Effect of bafilomycin A1 on the endogenous p62 co-immunoprecipitate in human HCT116 cells expressing EGFP

Diploid HCT116 colon carcinoma cells transiently expressing EGFP were treated for 6 h with either DMSO or 100 nM bafilomycin A1. Bafilomycin A1 blocks lysosomal acidification and thus the degradation of autophagic cargo. p62 (SQSTM1) was then immunoprecipitated with an anti-p62 antibody and the two pull-downs were compared.

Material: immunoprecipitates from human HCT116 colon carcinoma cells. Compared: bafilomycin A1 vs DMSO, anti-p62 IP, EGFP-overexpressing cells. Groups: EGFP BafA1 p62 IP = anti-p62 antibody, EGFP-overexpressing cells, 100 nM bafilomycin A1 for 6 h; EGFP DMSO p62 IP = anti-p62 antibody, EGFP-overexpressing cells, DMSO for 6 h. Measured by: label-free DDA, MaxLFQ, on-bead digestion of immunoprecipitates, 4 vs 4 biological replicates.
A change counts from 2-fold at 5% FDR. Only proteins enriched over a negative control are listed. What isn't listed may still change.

Of 250 proteins tested, none was higher and 1 lower in “EGFP BafA1 p62 IP” than in “EGFP DMSO p62 IP”.

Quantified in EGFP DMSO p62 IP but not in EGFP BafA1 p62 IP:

| symbol | protein name | replicates detected |
| --- | --- | --- |
| COX6C | Cytochrome c oxidase subunit 6C | 4/4 |

The cytochrome c oxidase subunit COX6C was detected in p62 pull-downs from DMSO-treated cells but not from bafilomycin-treated cells. Otherwise, blocking lysosomal degradation left the p62 co-immunoprecipitate largely unchanged.